# Putative splicing factor TSR1 (C4B63_45g133) in Trypanosoma cruzi

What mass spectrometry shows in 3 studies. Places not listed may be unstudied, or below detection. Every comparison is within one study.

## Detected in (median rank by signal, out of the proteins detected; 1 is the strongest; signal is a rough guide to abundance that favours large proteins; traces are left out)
- cultured cells (Trypanosoma cruzi with Rattus norvegicus) — #350 of 3100 (1 study)
- trypomastigotes — #690 of 2300 (1 study)
- cultured cells — #1000 of 3200 (1 study)

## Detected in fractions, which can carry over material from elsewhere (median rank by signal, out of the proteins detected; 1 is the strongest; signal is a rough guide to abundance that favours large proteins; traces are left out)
- cultured cells, soluble fraction — #570 of 2000 (1 study)

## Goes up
- Trypanosoma cruzi Sylvio X10 metacyclic trypomastigotes purified from culture vs Trypanosoma cruzi Sylvio X10 epimastigotes from axenic culture | metacyclic trypomastigotes vs epimastigotes | 1.3x (n=4)
- Trypanosoma cruzi Sylvio X10 amastigotes purified from infected H9-C2 cardiomyocyte cultures vs Trypanosoma cruzi Sylvio X10 epimastigotes from axenic culture | amastigotes vs epimastigotes | 3.3x (n=4)
- Trypanosoma cruzi Sylvio X10 cell culture-derived trypomastigotes from infected H9-C2 cardiomyocyte cultures vs Trypanosoma cruzi Sylvio X10 epimastigotes from axenic culture | cell-derived trypomastigotes vs epimastigotes | 1.5x (n=4)